# PC 18:1_18:1

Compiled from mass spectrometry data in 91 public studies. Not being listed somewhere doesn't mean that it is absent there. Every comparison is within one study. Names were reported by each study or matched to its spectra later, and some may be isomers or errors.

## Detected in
- blood plasma (Homo sapiens): 10 studies
- liver (Mus musculus): 5 studies
- blood serum (Homo sapiens): 4 studies
- blood plasma (Mus musculus): 4 studies
- MDA-MB-231 cells (Homo sapiens): 3 studies
- MIA PaCa-2 cells (Homo sapiens): 3 studies
- A549 cells (Homo sapiens): 2 studies
- PANC-1 cells (Homo sapiens): 2 studies
- Hep3B cells (Homo sapiens): 2 studies
- ear skin (Mus musculus): 2 studies
- heart (Mus musculus): 2 studies
- bone marrow-derived macrophages (Mus musculus): 2 studies
- basal ganglia (Mus musculus): 2 studies
- cerebellum (Mus musculus): 2 studies
- cerebral cortex (Mus musculus): 2 studies
- hippocampus (Mus musculus): 2 studies
- hypothalamus (Mus musculus): 2 studies
- medulla (Mus musculus): 2 studies
- midbrain (Mus musculus): 2 studies
- olfactory bulb (Mus musculus): 2 studies
- pons (Mus musculus): 2 studies
- thalamus (Mus musculus): 2 studies
- right ventricle (Ovis aries): 2 studies
- bulb (Allium sativum): 1 study
- aerial parts (Arabidopsis thaliana): 1 study
- shoot (Arabidopsis thaliana): 1 study
- 1771 cells (Canis lupus familiaris): 1 study
- 17CM98 cells (Canis lupus familiaris): 1 study
- Abram cells (Canis lupus familiaris): 1 study
- Angus cells (Canis lupus familiaris): 1 study
- Bliley cells (Canis lupus familiaris): 1 study
- C2 cells (Canis lupus familiaris): 1 study
- CML10C2 cells (Canis lupus familiaris): 1 study
- CML6M cells (Canis lupus familiaris): 1 study
- CMT12 cells (Canis lupus familiaris): 1 study
- CMT27 cells (Canis lupus familiaris): 1 study
- CTAC cells (Canis lupus familiaris): 1 study
- Cindy-HSA cells (Canis lupus familiaris): 1 study
- D17 cells (Canis lupus familiaris): 1 study
- DH82 cells (Canis lupus familiaris): 1 study
- Den-HSA cells (Canis lupus familiaris): 1 study
- Gracie cells (Canis lupus familiaris): 1 study
- HMPOS cells (Canis lupus familiaris): 1 study
- Jones cells (Canis lupus familiaris): 1 study
- Kinsey cells (Canis lupus familiaris): 1 study
- McKinley cells (Canis lupus familiaris): 1 study
- Moresco cells (Canis lupus familiaris): 1 study
- Nike cells (Canis lupus familiaris): 1 study
- OS24 cells (Canis lupus familiaris): 1 study
- OSA8 cells (Canis lupus familiaris): 1 study
- PARKS cells (Canis lupus familiaris): 1 study
- SB cells (Canis lupus familiaris): 1 study
- STSA-1 cells (Canis lupus familiaris): 1 study
- Tyler1 cells (Canis lupus familiaris): 1 study
- Tyler2 cells (Canis lupus familiaris): 1 study
- Yamane cells (Canis lupus familiaris): 1 study
- skeletal muscle (Danio rerio): 1 study
- fruit (Fragaria x ananassa): 1 study
- whole body (Haemonchus contortus): 1 study
- HEK293 cells (Homo sapiens): 1 study
- pancreas (Homo sapiens): 1 study
- tongue (Homo sapiens): 1 study
- dedifferentiated liposarcoma cells (Homo sapiens): 1 study
- bone (Homo sapiens): 1 study
- superior frontal grey matter (Homo sapiens): 1 study
- superior frontal white matter (Homo sapiens): 1 study
- superior parietal grey matter (Homo sapiens): 1 study
- superior parietal white matter (Homo sapiens): 1 study
- fallopian tube epithelial cells (Homo sapiens): 1 study
- ovarian cancer cells (Homo sapiens): 1 study
- A375 cells (Homo sapiens): 1 study
- A549 cells (Homo sapiens with Rickettsia parkeri): 1 study
- feces (Homo sapiens): 1 study
- umbilical cord blood plasma (Homo sapiens): 1 study
- HCT116 spheroids (Homo sapiens): 1 study
- HT-29 spheroids (Homo sapiens): 1 study
- aortic valve (Homo sapiens): 1 study
- U2OS cells (Homo sapiens): 1 study
- MCF-7 cells (Homo sapiens): 1 study
- T-47D cells (Homo sapiens): 1 study
- RCC4 cells (Homo sapiens): 1 study
- dorsolateral prefrontal cortex (Homo sapiens): 1 study
- HT-1080 cells (Homo sapiens): 1 study
- adipocyte spheroids (Homo sapiens): 1 study
- leaf (Lactuca sativa): 1 study
- brain (Mesocricetus auratus): 1 study
- juvenile whole animal (Metacarcinus magister): 1 study
- C2C12 cells (Mus musculus): 1 study
- brain (Mus musculus): 1 study
- eye (Mus musculus): 1 study
- feces (Mus musculus): 1 study
- testis (Mus musculus): 1 study
- gastroesophageal junction (Mus musculus): 1 study
- white adipose tissue (Mus musculus): 1 study
- skeletal muscle (Mus musculus): 1 study
- skin (Mus musculus): 1 study
- retina (Mus musculus): 1 study
- embryonic fibroblasts (Mus musculus): 1 study
- lung airways (Mus musculus): 1 study
- cecal contents (Mus musculus): 1 study
- cecal contents (Mus musculus with Eggerthella lenta): 1 study
- large intestine contents (Mus musculus): 1 study
- large intestine contents (Mus musculus with Eggerthella lenta): 1 study
- small intestine contents (Mus musculus): 1 study
- small intestine contents (Mus musculus with Eggerthella lenta): 1 study
- blood serum (Mus musculus): 1 study
- cultured kidney cells (Mus musculus): 1 study
- lung (Mus musculus): 1 study
- lung (Mus musculus with Mycobacterium tuberculosis): 1 study
- colon mucosa (Mus musculus): 1 study
- KPC cells (Mus musculus): 1 study
- NIH-3T3 cells (Mus musculus): 1 study
- bone marrow myeloid cells (Mus musculus): 1 study
- heart ventricle (Mus musculus): 1 study
- CD8+ T cells (Mus musculus): 1 study
- mPDAC1 cells (Mus musculus): 1 study
- pancreatic cancer cells (Mus musculus): 1 study
- gastrocnemius muscle (Mus musculus): 1 study
- cultured cells (Mycoplasma mycoides): 1 study
- spleen (Myotis lucifugus): 1 study
- spleen (Myotis lucifugus with Pseudogymnoascus destructans): 1 study
- white adipose tissue (Myotis lucifugus): 1 study
- leaf (Ocimum basilicum): 1 study
- aerial parts (Oryza sativa): 1 study
- blood serum (Rattus norvegicus): 1 study
- kidney (Rattus norvegicus): 1 study
- white adipose tissue (Rattus norvegicus): 1 study
- aerial parts (Solanum melongena): 1 study
- optic chiasm (Xenopus laevis): 1 study
- optic tectum (Xenopus laevis): 1 study

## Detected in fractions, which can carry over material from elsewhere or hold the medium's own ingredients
- egg, lipid extract (Apis mellifera): 1 study
- skeletal muscle, mitochondria (Homo sapiens): 1 study
- endothelial cells, extracellular vesicles (Mus musculus): 1 study
- NIH-3T3 cells, nucleus (Mus musculus): 1 study
- NIH-3T3 cells, membranes (Mus musculus): 1 study
- skeletal muscle, mitochondria (Mus musculus): 1 study
- blood plasma, lipoprotein fractions (Mus musculus): 1 study
- kidney cortex, mitochondria (Rattus norvegicus): 1 study

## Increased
- atria of approximately 20-week-old female FVB/N mice; dnPI3K transgene (homozygous) vs non-transgenic, females: 1.9× (n=10)
- atria of approximately 20-week-old female FVB/N mice; dnPI3K transgene (heterozygous) vs non-transgenic, females: 1.8× (n=10)
- atria of approximately 20-week-old male FVB/N mice; dnPI3K transgene (homozygous) vs non-transgenic, males: 1.7× (n=7)
- plasma of female mice with experimental autoimmune encephalomyelitis; lauric acid-rich diet vs normal chow, both with vehicle: 3.3× (n=9)
- bone marrow-derived macrophages from male C57BL/6J mice; TLR2 ligand (48 h) vs untreated: 1.9× (n=4)
- bone marrow-derived macrophages from male C57BL/6J mice; TLR3 ligand (48 h) vs untreated: 1.6× (n=4)
- bone marrow-derived macrophages from male C57BL/6J mice; TLR4 ligand (48 h) vs untreated: 1.7× (n=4)
- bone marrow-derived macrophages from male C57BL/6J mice; TLR7 ligand (48 h) vs untreated: 2.4× (n=4); this study has 4 more such comparisons
- bone marrow-derived macrophages differentiated in culture from C57BL/6J mice; TLR2 ligand (48 h) vs untreated: 1.6× (n=4)
- bone marrow-derived macrophages differentiated in culture from C57BL/6J mice; TLR4 ligand (48 h) vs untreated: 1.5× (n=4)
- bone marrow-derived macrophages differentiated in culture from C57BL/6J mice; TLR7 ligand (48 h) vs untreated: 1.9× (n=4)
- bone marrow-derived macrophages differentiated in culture from C57BL/6J mice; TLR9 ligand (48 h) vs untreated: 1.7× (n=4)
- bone marrow-derived macrophages from C57BL/6J mice; TLR2 ligand (48 h) vs untreated, wild type: 1.7× (n=4)
- bone marrow-derived macrophages from C57BL/6J mice; TLR2 ligand (48 h) vs untreated, TRIF knockout: 1.5× (n=4)
- bone marrow-derived macrophages from C57BL/6J mice; TLR4 ligand (48 h) vs untreated, TRIF knockout: 1.6× (n=3)
- bone marrow-derived macrophages from C57BL/6J mice; TLR2 ligand (48 h) vs untreated: 1.9× (n=4)
- bone marrow-derived macrophages from C57BL/6J mice; TLR4 ligand (48 h) vs untreated: 1.8× (n=4)
- bone marrow-derived macrophages from C57BL/6J mice; TLR7 ligand (48 h) vs untreated: 1.9× (n=4)
- bone marrow-derived macrophages from C57BL/6J mice; TLR9 ligand (48 h) vs untreated: 1.9× (n=4)
- bone marrow-derived macrophages from C57BL/6J mice, wild-type; TLR4 ligand vs untreated: 1.6× (n=4)
- bone marrow-derived macrophages from C57BL/6J mice, IFNAR knockout; interferon-gamma vs untreated, in IFNAR knockout cells: 1.6× (n=4)
- bone marrow-derived macrophages from C57BL/6J mice, IFNAR knockout; TLR4 ligand vs untreated, in IFNAR knockout cells: 1.6× (n=4)
- bone marrow-derived macrophages from mice; LPS plus IFNγ vs untreated: 2.6× (n=4)
- ventricles of 26-week-old female mice; dilated cardiomyopathy vs non-transgenic, both on standard chow: 1.8× (n=8)
- human Hep3B cells expressing wild-type PNPLA3; oleic acid (24 h) vs basal medium, in wild-type PNPLA3 cells: 2.7× (n=12)
- human Hep3B cells expressing PNPLA3(I148M); oleic acid (24 h) vs basal medium, in PNPLA3(I148M) cells: 3.3× (n=12)
- liver of 8-10 week old male C57BL/6J mice; Fads2 knockout vs wild type: 1.9× (n=3)
- liver of adult male mice; chronic 10% CCl4 vs olive oil control: 3.1× (n=6)
- liver of adult male mice; acute 1% CCl4 vs olive oil control: 1.6× (n=6)
- lung of adult female BALB/c mice; 12 weeks after Mycobacterium tuberculosis infection vs uninfected: 1.6× (n=5)
- KrasG12D; Trp53-null mouse pancreatic ductal adenocarcinoma cells (mPDAC1) cultured in RPMI-1640; lipid-depleted vs lipid-replete serum, in RPMI: 2.5× (n=3)
- testis of 8-10 week old male C57BL/6J mice; Fads2 knockout vs wild type: 2.3× (n=3)

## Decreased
- blood plasma of 26-week-old female mice; alkylglycerol diet vs standard chow, in non-transgenic mice: 2.3× (n=11)
- blood plasma of 26-week-old male mice; alkylglycerol diet vs standard chow, in dilated cardiomyopathy: 1.9× (n=8)
- bone marrow-derived macrophages from male C57BL/6J mice; acetylated LDL preload vs untreated: 2.2× (n=4)
- bone marrow-derived macrophages from C57BL/6J mice, IFNAR knockout; TLR4 ligand plus interferon-gamma vs untreated, in IFNAR knockout cells: 2× (n=4)
- ear skin of mice at 10 weeks of age; Spade vs wild type at 10 weeks: 2.3× (n=3)
- liver of 6-week-old male C57BL/6J mice; Scd1-defective (Scd1 ab-2J) vs wild type: 13× (n=5)
- human MCF-7 breast cancer cells; giredestrant (7 days) vs DMSO: 2.1× (n=4)
- human MCF-7 breast cancer cells; giredestrant (14 days) vs DMSO: 2.7× (n=4)
- human MCF-7 breast cancer cells; giredestrant (1 nM, 7 days) vs DMSO: 2.1× (n=4)
- human MCF-7 breast cancer cells; giredestrant plus palbociclib (7 days) vs DMSO: 2.2× (n=4)
- (peri)nuclear fraction of mouse NIH-3T3 fibroblasts; valinomycin (10 µM, 48 h) vs vehicle: 2× (n=3)
- non-nuclear membrane fraction of mouse NIH-3T3 fibroblasts; valinomycin (10 µM, 48 h) vs vehicle: 1.8× (n=3)
- hind leg skeletal muscle of 6-week-old male C57BL/6J mice; Scd1-defective (Scd1 ab-2J) vs wild type: 2.1× (n=5)
- skin of 6-week-old male C57BL/6J mice; Scd1-defective (Scd1 ab-2J) vs wild type: 3.3× (n=5)
- splenic B cells isolated from mice; SCAP knockout vs wild type, anti-CD40 24 h: 1.8× (n=4)
- human T-47D breast cancer cells; giredestrant plus palbociclib (7 days) vs DMSO: 1.8× (n=4)
- white abdominal fat of 6-week-old male C57BL/6J mice; Scd1-defective (Scd1 ab-2J) vs wild type: 4.9× (n=5)